# DG 33:3

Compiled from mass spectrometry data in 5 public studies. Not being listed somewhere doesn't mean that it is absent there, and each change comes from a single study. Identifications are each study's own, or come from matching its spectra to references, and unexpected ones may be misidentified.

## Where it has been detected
* blood plasma (Homo sapiens)	1 study
* Huh7 cells (Homo sapiens)	1 study
* sciatic nerve (Mus musculus)	1 study
* epididymal adipose tissue (Mus musculus)	1 study
* inguinal adipose tissue (Mus musculus)	1 study
* perigonadal adipose tissue (Mus musculus)	1 study
* blood plasma (Rattus norvegicus)	1 study